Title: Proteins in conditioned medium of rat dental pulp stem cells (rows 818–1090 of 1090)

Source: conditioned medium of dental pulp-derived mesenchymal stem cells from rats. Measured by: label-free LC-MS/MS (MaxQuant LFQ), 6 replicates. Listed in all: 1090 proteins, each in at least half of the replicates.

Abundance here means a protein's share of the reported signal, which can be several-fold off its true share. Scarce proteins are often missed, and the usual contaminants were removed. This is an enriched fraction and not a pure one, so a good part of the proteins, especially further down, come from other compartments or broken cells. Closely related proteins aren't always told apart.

rank,id,name,amount (ppm),seen in,usual location
818,Crkl,Crk-like protein,29,6/6,
819,Banf1,Barrier-to-autointegration factor,29,6/6,nucleus and chromosome
820,XP_008773370.1,NHL repeat-containing protein 3,29,6/6,
821,NP_001157563.1,COP9 signalosome complex subunit 7a isoform 1,29,6/6,
822,Lamp2,Lysosome-associated membrane glycoprotein 2,29,5/6,lysosome and endosome membrane
823,NP_001178490.1,latent-transforming growth factor beta-binding protein 3 precursor,29,5/6,
824,XP_006243238.1,immunoglobulin superfamily containing leucine-rich repeat protein isoform X1,29,6/6,
825,Eml1,Echinoderm microtubule-associated protein-like 1,29,6/6,cytoplasm and perinuclear region
826,Cdc42,Cell division control protein 42 homolog,29,6/6,cell membrane and midbody
827,Pitpnb,Phosphatidylinositol transfer protein beta isoform,29,6/6,Golgi and endoplasmic reticulum
828,XP_233542.4,collagen alpha-2(VIII) chain,29,6/6,
829,NP_001099776.1,inactive carboxypeptidase-like protein X2 precursor,29,6/6,
830,XP_006238331.1,pappalysin-1 isoform X1,28,6/6,
831,NP_604455.1,AP-1 complex subunit gamma-1,28,6/6,
832,XP_006254328.1,"selenide, water dikinase 1 isoform X1",28,6/6,
833,Sod1,Superoxide dismutase [Cu-Zn],28,6/6,cytoplasm and nucleus
834,XP_008765603.1,twisted gastrulation protein homolog 1 isoform X1,28,6/6,
835,XP_008769755.1,"isoleucine--tRNA ligase, cytoplasmic isoform X1",28,6/6,
836,Itpa,Inosine triphosphate pyrophosphatase,28,6/6,cytoplasm
837,XP_006229707.1,prefoldin subunit 3 isoform X2,28,5/6,
838,Cct4,T-complex protein 1 subunit delta,27,6/6,cytoplasm and melanosome
839,Prep,Prolyl endopeptidase,27,6/6,cytoplasm
840,Oat,"Ornithine aminotransferase, mitochondrial",27,6/6,mitochondrion
841,NP_077070.2,annexin A6,27,6/6,
842,NP_001100028.2,14 kDa phosphohistidine phosphatase,27,6/6,
843,NP_037098.1,"10 kDa heat shock protein, mitochondrial",27,6/6,
844,Cuta,Protein CutA,27,6/6,
845,Map1a,Microtubule-associated protein 1A,27,6/6,cytoplasm and cytoskeleton
846,Lman1,Protein ERGIC-53,27,6/6,endoplasmic reticulum and Golgi
847,Nherf1,Na(+)/H(+) exchange regulatory cofactor NHE-RF1,27,5/6,cytoplasm and apical cell membrane
848,Ube2b,Ubiquitin-conjugating enzyme E2 B,27,5/6,cell membrane and nucleus
849,XP_213845.6,podocan-like protein 1,27,6/6,
850,Cgref1,Cell growth regulator with EF hand domain protein 1,27,4/6,secreted
851,Lpp,Lipoma-preferred partner homolog,26,6/6,nucleus and cytoplasm
852,Ctsz,Cathepsin Z,26,6/6,secreted
853,XP_008765446.1,beta-galactosidase-1-like protein isoform X1,26,5/6,
854,NP_001102287.2,sorting nexin-12,26,6/6,
855,NP_001101276.1,probable aminopeptidase NPEPL1,26,6/6,
856,Tgfb3,Transforming growth factor beta-3 proprotein,26,6/6,secreted and extracellular space
857,Ppm1f,Protein phosphatase 1F,25,5/6,
858,Npl,N-acetylneuraminate lyase,25,6/6,cytoplasm
859,Ppp1cb/Ppp1cc/Ppp1ca,Serine/threonine-protein phosphatase PP1-beta catalytic subunit,25,6/6,cytoplasm and nucleus
860,NP_001099891.1,tumor protein D52,25,6/6,
861,XP_003752892.1,glypican-6 isoform X1,25,6/6,
862,Ldlr,Low-density lipoprotein receptor,25,6/6,cell membrane and membrane
863,NP_001264231.1,eukaryotic translation initiation factor 3 subunit F,25,5/6,
864,NP_001128017.1,soluble scavenger receptor cysteine-rich domain-containing protein SSC5D precursor,25,6/6,
865,Cpt1b,"Carnitine O-palmitoyltransferase 1, muscle isoform",25,4/6,mitochondrion
866,NP_001121667.1,BAG family molecular chaperone regulator 2,25,6/6,
867,Dcps,m7GpppX diphosphatase,25,6/6,cytoplasm and nucleus
868,NP_071965.1,amyloid-like protein 2 isoform 2 precursor,25,6/6,
869,NP_001119563.1,small nuclear ribonucleoprotein F,25,6/6,
870,Pld3,5'-3' exonuclease PLD3,25,6/6,endoplasmic reticulum and lysosome
871,Tubb3,Tubulin beta-3 chain,25,6/6,cytoplasm and cytoskeleton
872,Mcfd2,Multiple coagulation factor deficiency protein 2 homolog,24,5/6,endoplasmic reticulum and Golgi
873,NP_942033.2,phosphoserine aminotransferase,24,6/6,
874,Eif3d,Eukaryotic translation initiation factor 3 subunit D,24,5/6,cytoplasm
875,Usp7,Ubiquitin carboxyl-terminal hydrolase 7,24,6/6,nucleus and cytoplasm
876,Galt,Galactose-1-phosphate uridylyltransferase,24,5/6,
877,NP_001020442.1,"splicing factor, proline- and glutamine-rich",24,5/6,
878,NP_001101945.2,vasodilator-stimulated phosphoprotein,24,6/6,
879,NP_997496.1,cadherin-15 precursor,24,6/6,
880,Trim28,Transcription intermediary factor 1-beta,23,5/6,nucleus
881,Cant1,Soluble calcium-activated nucleotidase 1,23,5/6,endoplasmic reticulum and Golgi
882,Lamb2,Laminin subunit beta-2,23,5/6,secreted and extracellular space
883,NP_001007603.1,glutathione S-transferase omega-1,23,6/6,
884,Itm2b,Integral membrane protein 2B,23,6/6,Golgi and cell membrane
885,XP_008760283.1,inactive serine protease PAMR1 isoform X1,23,6/6,
886,XP_003750811.1,eukaryotic peptide chain release factor GTP-binding subunit ERF3A isoform X2,23,6/6,
887,Prkar2a,cAMP-dependent protein kinase type II-alpha regulatory subunit,23,6/6,cytoplasm and cell membrane
888,Elob,Elongin-B,23,6/6,nucleus
889,NP_001121111.1,glucosylceramidase precursor,23,6/6,
890,NP_001029306.1,eukaryotic translation initiation factor 3 subunit L,23,6/6,
891,Manba,Beta-mannosidase,22,6/6,lysosome
892,Vps29,Vacuolar protein sorting-associated protein 29,22,6/6,cytoplasm and membrane
893,Heph,Hephaestin,22,6/6,basolateral cell membrane
894,Lrrc15,Leucine-rich repeat-containing protein 15,22,6/6,cell membrane
895,Eif3e,Eukaryotic translation initiation factor 3 subunit E,22,6/6,cytoplasm and nucleus
896,Psmd13,26S proteasome non-ATPase regulatory subunit 13,22,5/6,
897,Nasp,Nuclear autoantigenic sperm protein,22,6/6,cytoplasm and nucleus
898,XP_006242163.1,ran GTPase-activating protein 1 isoform X1,22,5/6,
899,Hnrnpd,Heterogeneous nuclear ribonucleoprotein D0,21,6/6,nucleus and cytoplasm
900,NP_001100985.1,heme-binding protein 2,21,6/6,
901,NP_445739.1,"beta-1,4-galactosyltransferase 1",21,6/6,
902,NP_001008366.1,target of Myb protein 1,21,6/6,
903,NP_001006998.1,sphingomyelin phosphodiesterase,21,6/6,
904,Ak1,Adenylate kinase isoenzyme 1,21,6/6,cytoplasm
905,Tmpo,"Lamina-associated polypeptide 2, isoform beta",21,5/6,nucleus and chromosome
906,XP_008774304.1,podocan isoform X1,21,6/6,
907,XP_006230352.1,RNA-binding protein FUS isoform X1,21,5/6,
908,XP_006240370.1,acylphosphatase-1 isoform X1,21,6/6,
909,Dnajc10,DnaJ homolog subfamily C member 10,21,6/6,endoplasmic reticulum
910,NP_001099509.1,magnesium-dependent phosphatase 1,21,6/6,
911,NP_001011997.1,tropomodulin-3,21,4/6,
912,Gpx3,Glutathione peroxidase 3,20,6/6,secreted
913,NP_001100570.1,collagen alpha-1(VIII) chain precursor,20,4/6,
914,NP_001006993.1,angiogenin precursor,20,6/6,
915,NP_001013165.1,tyrosine-protein kinase receptor UFO isoform 2 precursor,20,5/6,
916,Calb1,Calbindin,20,6/6,
917,Arsb,Arylsulfatase B,20,6/6,lysosome and cell surface
918,XP_006243321.1,cartilage intermediate layer protein 1 isoform X1,20,6/6,
919,Ufc1,Ubiquitin-fold modifier-conjugating enzyme 1,20,6/6,
920,NP_001101587.1,coatomer subunit zeta-1,19,6/6,
921,Atp6v1b2,"V-type proton ATPase subunit B, brain isoform",19,6/6,apical cell membrane and melanosome
922,Agrn,Agrin,19,6/6,synapse and cell membrane
923,Ppp2r2a,Serine/threonine-protein phosphatase 2A 55 kDa regulatory subunit B alpha isoform,19,6/6,
924,Mvp,Major vault protein,19,5/6,cytoplasm and nucleus
925,Strap,Serine-threonine kinase receptor-associated protein,19,6/6,cytoplasm and nucleus
926,Pak1,Serine/threonine-protein kinase PAK 1,19,6/6,cytoplasm and cell junction
927,Aprt,Adenine phosphoribosyltransferase,19,6/6,cytoplasm
928,NP_001008282.1,26S proteasome non-ATPase regulatory subunit 3,19,6/6,
929,Plaa,Phospholipase A-2-activating protein,19,6/6,nucleus and cytoplasm
930,Poglut3,Protein O-glucosyltransferase 3,19,6/6,endoplasmic reticulum
931,Map2k1/Map2k2,Dual specificity mitogen-activated protein kinase kinase 1,18,4/6,cytoplasm and cytoskeleton
932,Hspd1,"60 kDa heat shock protein, mitochondrial",18,5/6,mitochondrion
933,Rps9,Small ribosomal subunit protein uS4,18,6/6,cytoplasm and nucleus
934,Dynlrb1,Dynein light chain roadblock-type 1,18,5/6,cytoplasm and cytoskeleton
935,Thy1,Thy-1 membrane glycoprotein,18,6/6,cell membrane
936,NP_001100497.1,26S proteasome non-ATPase regulatory subunit 11,18,5/6,
937,Sae1,SUMO-activating enzyme subunit 1,18,6/6,nucleus
938,NP_001102276.1,"retinal rod rhodopsin-sensitive cGMP 3,5-cyclic phosphodiesterase subunit delta",18,6/6,
939,Nono,Non-POU domain-containing octamer-binding protein,18,6/6,nucleus and nucleolus
940,Tars1,"Threonine--tRNA ligase 1, cytoplasmic",18,6/6,cytoplasm
941,Pdlim4,PDZ and LIM domain protein 4,18,6/6,cytoplasm and cytoskeleton
942,NP_001100896.1,26S proteasome non-ATPase regulatory subunit 7,18,5/6,
943,Sdcbp,Syntenin-1,18,6/6,cell junction and focal adhesion
944,Eloc,Elongin-C,17,6/6,nucleus
945,NP_955436.1,lysosomal alpha-mannosidase precursor,17,6/6,
946,XP_002728851.1,bolA-like protein 2,17,4/6,
947,XP_006233413.2,centromere-associated protein E isoform X1,17,5/6,
948,NP_001020846.1,tubulin beta-6 chain,17,4/6,
949,Rps16,Small ribosomal subunit protein uS9,17,6/6,cytoplasm and nucleus
950,XP_008769245.1,DCC-interacting protein 13-alpha isoform X2,17,6/6,
951,Sgce,Epsilon-sarcoglycan,17,5/6,cell membrane and sarcolemma
952,Tiprl,TIP41-like protein,17,4/6,cytoplasm
953,Hk1,Hexokinase-1,17,6/6,mitochondrion and cytoplasm
954,NP_001165598.1,ubiquitin-conjugating enzyme E2 H,16,3/6,
955,Creld2,Protein disulfide isomerase Creld2,16,6/6,endoplasmic reticulum
956,XP_002727861.2,alpha-N-acetylglucosaminidase,16,6/6,
957,St8sia2,"Alpha-2,8-sialyltransferase 8B",16,5/6,Golgi and secreted
958,Map1lc3b,Microtubule-associated protein 1 light chain 3 beta,16,6/6,cytoplasmic vesicle and autophagosome membrane
959,Gbp2,Guanylate-binding protein 2,16,6/6,cytoplasmic vesicle membrane and Golgi
960,Esyt1,Extended synaptotagmin-1,16,5/6,endoplasmic reticulum and cell membrane
961,XP_008759002.1,polyadenylate-binding protein-interacting protein 1 isoform X1,16,6/6,
962,Cacybp,Calcyclin-binding protein,16,5/6,nucleus and cytoplasm
963,Vps26a,Vacuolar protein sorting-associated protein 26A,16,5/6,cytoplasm and endosome membrane
964,NP_942025.1,26S proteasome non-ATPase regulatory subunit 6,16,6/6,
965,XP_008757336.1,"beta-1,3-glucosyltransferase isoform X1, partial",16,6/6,
966,NP_001101382.1,histone-binding protein RBBP4,16,3/6,
967,Slc3a2,Amino acid transporter heavy chain SLC3A2,16,6/6,apical cell membrane and cell membrane
968,Rpl7a,Large ribosomal subunit protein eL8,15,6/6,cytoplasm
969,NP_001094170.1,secreted frizzled-related protein 2 precursor,15,6/6,
970,NP_620244.1,cadherin-13 precursor,15,6/6,
971,Capn1,Calpain-1 catalytic subunit,15,5/6,cytoplasm and cell membrane
972,XP_003754822.1,peptidyl-prolyl cis-trans isomerase NIMA-interacting 4 isoform X2,15,6/6,
973,Sec31a,Protein transport protein Sec31A,15,6/6,cytoplasm and cytoplasmic vesicle
974,NP_001014790.1,retinoic acid receptor responder protein 1 precursor,15,6/6,
975,NP_001005875.1,26S proteasome non-ATPase regulatory subunit 12,15,4/6,
976,Rps7,Small ribosomal subunit protein eS7,15,6/6,cytoplasm and cytoskeleton
977,Brox,BRO1 domain-containing protein BROX,15,6/6,nucleus
978,NP_001099475.1,glucosamine-6-phosphate isomerase 2,15,5/6,
979,XP_008774970.1,"neogenin, partial",15,4/6,
980,G6pdx,Glucose-6-phosphate 1-dehydrogenase,15,5/6,cytoplasm and cytosol
981,NP_001099890.2,A disintegrin and metalloproteinase with thrombospondin motifs 12 precursor,15,6/6,
982,NP_001131118.1,zinc finger protein ZPR1,15,6/6,
983,Lhpp,Phospholysine phosphohistidine inorganic pyrophosphate phosphatase,15,5/6,cytoplasm and nucleus
984,NP_001094189.1,AP-3 complex subunit delta-1,14,5/6,
985,Dnajb11,DnaJ homolog subfamily B member 11,14,3/6,endoplasmic reticulum
986,Rps20,Small ribosomal subunit protein uS10,14,5/6,cytoplasm
987,NP_001099508.1,importin-4,14,6/6,
988,NP_001108485.1,selenoprotein M precursor,14,6/6,
989,Aifm1,"Apoptosis-inducing factor 1, mitochondrial",14,6/6,mitochondrion and cytoplasm
990,Qdpr,Dihydropteridine reductase,14,5/6,
991,XP_006236473.1,cullin-1 isoform X1,14,6/6,
992,Gabarap/Gabarapl1,Gamma-aminobutyric acid receptor-associated protein,14,5/6,cytoplasmic vesicle and autophagosome membrane
993,Ppp3r1,Calcineurin subunit B type 1,14,4/6,cytoplasm and cytosol
994,Psmc1,26S proteasome regulatory subunit 4,14,5/6,cytoplasm and nucleus
995,Naxe,NAD(P)H-hydrate epimerase,14,3/6,mitochondrion and secreted
996,XP_008757486.1,tubulin-folding cofactor B,14,6/6,
997,XP_008770827.1,polypeptide N-acetylgalactosaminyltransferase 2 isoform X1,14,5/6,
998,XP_006246969.1,nucleoredoxin isoform X1,13,6/6,
999,Dcbld2,"Discoidin, CUB and LCCL domain-containing protein 2",13,5/6,membrane
1000,XP_003752945.1,non-histone chromosomal protein HMG-17,13,6/6,
1001,NP_001093979.1,26S protease regulatory subunit 10B,13,5/6,
1002,NP_001128710.1,twinfilin-2,13,6/6,
1003,NP_001094161.1,nuclear mitotic apparatus protein 1,13,6/6,
1004,Acot7,Cytosolic acyl coenzyme A thioester hydrolase,12,6/6,cytoplasm and cytosol
1005,XP_008765078.1,platelet-activating factor acetylhydrolase isoform X2,12,3/6,
1006,XP_003750659.3,"serine/threonine-protein phosphatase 2A 56 kDa regulatory subunit delta isoform-like, partial",12,5/6,
1007,Dnase2,Deoxyribonuclease-2-alpha,12,4/6,lysosome
1008,Nptn,Neuroplastin,12,3/6,cell membrane and postsynaptic density
1009,Arf1/Arf5/Arf3,ADP-ribosylation factor 1,12,5/6,Golgi and synapse
1010,XP_006230773.1,"1-phosphatidylinositol 4,5-bisphosphate phosphodiesterase beta-3 isoform X1",12,6/6,
1011,XP_008759772.1,dnaJ homolog subfamily B member 4 isoform X1,12,3/6,
1012,Cask,Peripheral plasma membrane protein CASK,12,6/6,nucleus and cytoplasm
1013,Atp6ap2,Renin receptor,12,5/6,endoplasmic reticulum and lysosome
1014,Prss23,Serine protease 23,12,5/6,secreted
1015,Fam3c,Protein FAM3C,12,5/6,secreted and cytoplasmic vesicle
1016,XP_006243823.1,protein shisa-5 isoform X2,12,5/6,
1017,Man2a1,Alpha-mannosidase 2,12,4/6,Golgi
1018,Crmp1,Dihydropyrimidinase-related protein 1,12,5/6,cytoplasm and cytoskeleton
1019,Rps4x,Small ribosomal subunit protein eS4,11,5/6,cytoplasm and nucleus
1020,Paics,Bifunctional phosphoribosylaminoimidazole carboxylase/phosphoribosylaminoimidazole succinocarboxamide synthetase,11,6/6,
1021,NP_446313.1,tenascin precursor,11,5/6,
1022,Fhl1,Four and a half LIM domains protein 1,11,5/6,cytoplasm
1023,Hmgb2,High mobility group protein B2,11,3/6,nucleus and chromosome
1024,Puf60,Poly(U)-binding-splicing factor PUF60,11,4/6,nucleus
1025,Rpl17,Large ribosomal subunit protein uL22,11,4/6,cytoplasm
1026,Dars1,"Aspartate--tRNA ligase, cytoplasmic",11,6/6,cytoplasm
1027,XP_006235710.1,exportin-2 isoform X1,11,5/6,
1028,Lrrc59,Leucine-rich repeat-containing protein 59,10,5/6,microsome membrane and endoplasmic reticulum
1029,NP_001011894.1,proteasome activator complex subunit 3,10,5/6,
1030,Fuca2,Plasma alpha-L-fucosidase,10,6/6,secreted
1031,XP_006240166.1,cofilin-2 isoform X1,10,6/6,
1032,Map6,Microtubule-associated protein 6,10,6/6,cytoplasm and cytoskeleton
1033,NP_001258253.1,C-Myc-binding protein,10,3/6,
1034,Klc1,Kinesin light chain 1,10,6/6,cell projection and growth cone
1035,Psmc3,26S proteasome regulatory subunit 6A,10,5/6,cytoplasm and nucleus
1036,Mgat2,"Alpha-1,6-mannosyl-glycoprotein 2-beta-N-acetylglucosaminyltransferase",9.7,4/6,Golgi
1037,Adh5,Alcohol dehydrogenase class-3,9.7,6/6,cytoplasm
1038,Dnm2,Dynamin-2,9.5,6/6,cytoplasm and cytoskeleton
1039,Tkfc,Triokinase/FMN cyclase,9.5,4/6,
1040,XP_008772505.1,laminin subunit alpha-2 isoform X1,9.5,4/6,
1041,Adam15,Disintegrin and metalloproteinase domain-containing protein 15,9.4,4/6,endomembrane system and cell junction
1042,XP_008761415.1,"CCA tRNA nucleotidyltransferase 1, mitochondrial isoform X1",9.4,5/6,
1043,NP_690920.1,FAS-associated death domain protein,9.4,4/6,
1044,XP_008759153.1,actin-like protein 6A isoform X1,9.3,4/6,
1045,XP_003749506.1,spermidine synthase,9.2,4/6,
1046,XP_006221725.1,ubiquitin-conjugating enzyme E2 variant 1,9.2,3/6,
1047,Crabp1,Cellular retinoic acid-binding protein 1,9,4/6,cytoplasm
1048,NP_001099758.1,switch-associated protein 70,8.9,3/6,
1049,Sugt1,Protein SGT1 homolog,8.7,4/6,cytoplasm and nucleus
1050,Dnajc8,DnaJ homolog subfamily C member 8,8.7,6/6,nucleus
1051,XP_008774778.1,filamin A-interacting protein 1-like isoform X4,8.7,3/6,
1052,XP_006244054.1,cartilage-associated protein isoform X1,8.5,4/6,
1053,XP_006256204.1,mitogen-activated protein kinase 14 isoform X1,8.4,5/6,
1054,Hpcal1,Hippocalcin-like protein 1,8.3,4/6,membrane
1055,Atp5f1b,"ATP synthase F(1) complex catalytic subunit beta, mitochondrial",8.1,3/6,mitochondrion
1056,Eif2b5,Translation initiation factor eIF2B subunit epsilon,8.1,5/6,cytoplasm and cytosol
1057,Prelp,Prolargin,7.7,6/6,secreted and extracellular space
1058,Comt,Catechol O-methyltransferase,7.7,4/6,cytoplasm and cell membrane
1059,Sec22b,Vesicle-trafficking protein SEC22b,7.6,3/6,endoplasmic reticulum and Golgi
1060,Acbd3,Golgi resident protein GCP60,7.4,5/6,Golgi and mitochondrion
1061,NP_758825.1,apoptosis-associated speck-like protein containing a CARD,7.3,3/6,
1062,Mbtps1,Membrane-bound transcription factor site-1 protease,7.1,6/6,endoplasmic reticulum and Golgi
1063,NP_058684.2,lysosomal acid phosphatase precursor,7.1,3/6,
1064,Pofut1,GDP-fucose protein O-fucosyltransferase 1,7.1,3/6,endoplasmic reticulum
1065,Nolc1,Nucleolar and coiled-body phosphoprotein 1,6.9,5/6,cytoplasm and nucleus
1066,Eif5b,Eukaryotic translation initiation factor 5B,6.7,6/6,cytoplasm
1067,Qars1,Glutamine--tRNA ligase,6.7,4/6,cytoplasm and cytosol
1068,Igsf10,Immunoglobulin superfamily member 10,6.6,3/6,secreted
1069,NP_001099311.1,polymerase I and transcript release factor,6.4,3/6,
1070,Dync1li2,Cytoplasmic dynein 1 light intermediate chain 2,6.3,6/6,cytoplasm and cytoskeleton
1071,XP_006236069.1,sorcin isoform X1,6.3,4/6,
1072,Sil1,Nucleotide exchange factor SIL1,6.2,3/6,endoplasmic reticulum
1073,NP_001103006.1,pentraxin-related protein PTX3 precursor,6.2,4/6,
1074,XP_006247659.1,ATP-dependent RNA helicase DDX42 isoform X1,6.2,4/6,
1075,Pygl,"Glycogen phosphorylase, liver form",5.8,5/6,cytoplasm and cytosol
1076,Eif4a2,Eukaryotic initiation factor 4A-II,5.6,4/6,
1077,NP_001166847.1,dual specificity protein phosphatase 3,5.5,3/6,
1078,XP_001055738.1,SWI/SNF complex subunit SMARCC2 isoform X11,5.4,3/6,
1079,NP_001041321.2,swi5-dependent recombination DNA repair protein 1 homolog,4.8,3/6,
1080,XP_008774321.1,"diablo homolog, mitochondrial-like isoform X2",4.7,4/6,
1081,Lamtor3,Ragulator complex protein LAMTOR3,4.7,4/6,late endosome membrane
1082,XP_008758543.1,lysosomal acid lipase/cholesteryl ester hydrolase isoform X1,4.5,3/6,
1083,Naa25,"N-alpha-acetyltransferase 25, NatB auxiliary subunit",4.4,3/6,cytoplasm
1084,NP_001102114.1,microfibrillar-associated protein 5 precursor,4.3,4/6,
1085,Bmp3,Bone morphogenetic protein 3,4.2,3/6,secreted
1086,Cttn,Src substrate cortactin,4.2,3/6,cytoplasm and cytoskeleton
1087,Oxct1,"Succinyl-CoA:3-ketoacid coenzyme A transferase 1, mitochondrial",3.4,3/6,mitochondrion
1088,Kpna5,Importin subunit alpha-6,3.1,3/6,cytoplasm
1089,Sirt2,NAD-dependent protein deacetylase sirtuin-2,2.7,3/6,nucleus and cytoplasm
1090,Uba3,NEDD8-activating enzyme E1 catalytic subunit,2.6,3/6,